## CTHT_0055020 – Actin-related protein 4, Chaetomium thermophilum

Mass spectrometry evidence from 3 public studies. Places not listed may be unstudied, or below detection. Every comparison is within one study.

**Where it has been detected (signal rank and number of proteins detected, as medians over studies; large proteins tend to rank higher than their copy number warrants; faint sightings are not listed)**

• mycelium — #510 of 3700 (1 study)
• cultured cells — #1200 of 5000 (1 study)

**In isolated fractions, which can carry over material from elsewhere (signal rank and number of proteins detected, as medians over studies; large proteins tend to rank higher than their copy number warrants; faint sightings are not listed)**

• cultured cells, high-molecular-weight SEC fractions — #640 of 3000 (1 study)